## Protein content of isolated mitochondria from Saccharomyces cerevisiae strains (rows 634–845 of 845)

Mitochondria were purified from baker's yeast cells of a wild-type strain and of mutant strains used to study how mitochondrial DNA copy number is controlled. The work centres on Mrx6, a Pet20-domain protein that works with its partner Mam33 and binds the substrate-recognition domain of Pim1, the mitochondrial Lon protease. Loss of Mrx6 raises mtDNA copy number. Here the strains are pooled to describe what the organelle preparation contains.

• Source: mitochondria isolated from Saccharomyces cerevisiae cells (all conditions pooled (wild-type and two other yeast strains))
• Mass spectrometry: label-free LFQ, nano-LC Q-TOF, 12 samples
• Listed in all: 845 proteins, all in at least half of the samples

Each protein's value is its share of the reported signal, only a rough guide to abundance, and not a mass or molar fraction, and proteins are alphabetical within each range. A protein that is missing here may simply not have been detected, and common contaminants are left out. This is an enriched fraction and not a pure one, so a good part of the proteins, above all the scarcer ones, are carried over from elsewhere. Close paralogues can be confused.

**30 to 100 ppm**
• ADH2 [P00331]
• ARG5,6 [Q01217]
• ARO9 [P38840]
• ATP23 [P53722]
• BOL1 [Q3E793]
• CCE1 [Q03702]
• CDC19 [P00549]
• COX10 [P21592]
• CWH43 [P25618]
• CYC2 [P38909]
• EMC2 [P47133]
• GAS1 [P22146]
• LCB2 [P40970]
• LHS1 [P36016]
• MNE1 [P24720]
• MSS18 [P08593]
• MSS2 [P40990]
• OLE1 [P21147]
• ORT1 [Q12375]
• PET100 [P38958]
• PEX30 [Q06169]
• PGK1 [P00560]
• PNC1 [P53184]
• POM152 [P39685]
• PXP2 [P47148]
• RDI1 [Q12434]
• RPO41 [P13433]
• SEC62 [P21825]
• SLM3 [Q12093]
• SOV1 [Q04748]
• UBX2 [Q04228]
• VPS21 [P36017]
• YDL183C [P48569]
• YIL108W [P40483]
• YOR022C [Q12204]
• ZIM17 [P42844]

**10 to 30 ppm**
• AI1 [P03875]
• AIM22 [P47051]
• ALE1 [Q08548]
• ALG2 [P43636]
• ALG9 [P53868]
• ARF2/ARF1 [P19146]
• ARF3 [P40994]
• AST1 [P35183]
• BGL2 [P15703]
• BMH1 [P29311]
• CDC24 [P11433]
• CHO2 [P05374]
• CMD1 [P06787]
• COQ2 [P32378]
• CRD1 [Q07560]
• CTP1 [P38152]
• ECI1 [Q05871]
• EFR3 [Q03653]
• EMC4 [P53073]
• EMI1 [Q04406]
• EMP24 [P32803]
• ENO2 [P00925]
• ERG1 [P32476]
• ERG3 [P32353]
• ERO1 [Q03103]
• FBA1 [P14540]
• FLC2 [P39719]
• FMP32 [P43557]
• FMT1 [P32785]
• GEP5 [Q12393]
• GET1 [P53192]
• GPA1 [P08539]
• GPI17 [Q04080]
• GTF1 [P53260]
• GUT1 [P32190]
• HBN1 [Q96VH4]
• HEM25 [Q07534]
• HHF1 [P02309]
• HMG2 [P12684]
• HMX1 [P32339]
• HSP12 [P22943]
• HTS1 [P07263]
• INA22 [P40576]
• IST2 [P38250]
• LAG1 [P38703]
• LAP2 [Q10740]
• LEU5 [P38702]
• LYS1 [P38998]
• MDM32 [Q12171]
• MDV1 [P47025]
• MET7 [Q08645]
• MMR1 [Q06324]
• MOT1 [P32333]
• MPD1 [Q12404]
• MPD2 [Q99316]
• MPE1 [P35728]
• MRS3 [P10566]
• MRS4 [P23500]
• MRX1 [P40050]
• MRX10 [Q05648]
• MRX9 [Q07349]
• MSH1 [P25846]
• MTC3 [P53077]
• MTG2 [P38860]
• NNR1 [P40165]
• NVJ2 [Q06833]
• OAR1 [P35731]
• OPI3 [P05375]
• OSM1 [P21375]
• PAN5 [P38787]
• PBN1 [P25580]
• PCD1 [Q12524]
• PDC1 [P06169]
• PEX14 [P53112]
• PEX22 [P39718]
• PEX25 [Q02969]
• PGS1 [P25578]
• PHO86 [P46956]
• PMT6 [P42934]
• PNT1 [P38969]
• PSG1 [P36081]
• QCR6 [P00127]
• ROT2 [P38138]
• RPP0 [P05317]
• RPS18B/RPS18A [P0CX56]
• RPS27B/RPS27A [P38711]
• RPS30B/RPS30A [P0CX34]
• SAL1 [D6W196]
• SAR1 [P20606]
• SCJ1 [P25303]
• SCM4 [P32564]
• SCO2 [P38072]
• SCW4 [P53334]
• SEC11 [P15367]
• SEC17 [P32602]
• SED4 [P25365]
• SIL1 [Q08199]
• SLC1 [P33333]
• SNF7 [P39929]
• SOM1 [Q05676]
• SPC2 [Q04969]
• SPC3 [Q12133]
• SRP101 [P32916]
• STE4 [P18851]
• STL1 [P39932]
• TAT1 [P38085]
• TRX1 [P22217]
• TRZ1 [P36159]
• TSC13 [Q99190]
• UBP16 [Q02863]
• UIP4 [Q08926]
• UTH1 [P36135]
• VAC8 [P39968]
• VMA6 [P32366]
• VPS1 [P21576]
• VPS13 [Q07878]
• WWM1 [P43582]
• YBL059W [P34224]
• YBR056W [P38081]
• YBR096W [P38256]
• YBR255C-A [Q3E776]
• YDR476C [Q03362]
• YET3 [Q07451]
• YHR138C [P38841]
• YJL045W [P47052]
• YJR096W [P47137]
• YLR281C [Q05863]
• YMR130W [Q04223]
• YPL107W [Q02873]
• YPP1 [P46951]

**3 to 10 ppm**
• APE3 [P37302]
• APP1 [P53933]
• ARG8 [P18544]
• CBT1 [P36038]
• CDC42 [P19073]
• DDR48 [P18899]
• EMC5 [P40540]
• ERP2 [P39704]
• ERV46 [P39727]
• FAR8 [Q05040]
• HEH2 [Q03281]
• LAS21 [P40367]
• LCB4 [Q12246]
• LDH1 [P38139]
• MDM36 [Q06820]
• MMT2 [Q08970]
• MNN5 [P46982]
• MRX5 [P47007]
• MRX8 [Q05473]
• MSS1 [P32559]
• NDC1 [P32500]
• NUP145 [P49687]
• NUP170 [P38181]
• OST6 [Q03723]
• PET309 [P32522]
• PGA3 [Q12746]
• PRB1 [P09232]
• RPS15 [Q01855]
• RPS3 [P05750]
• RPS4B/RPS4A [P0CX36]
• RPS6B/RPS6A [P0CX38]
• RRG7 [Q08774]
• RSN1 [Q03516]
• SPO14 [P36126]
• TGL2 [P54857]
• TOS1 [P38288]
• TPM1 [P17536]
• YKL100C [P34248]
• YLR118C [Q12354]

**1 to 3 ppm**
• EFT1 [P32324]
• FMN1 [Q03778]
• SUV3 [P32580]
• YBT1 [P32386]
• YIA6 [P40556]
• YLR283W [Q05867]
• YPR098C [Q06089]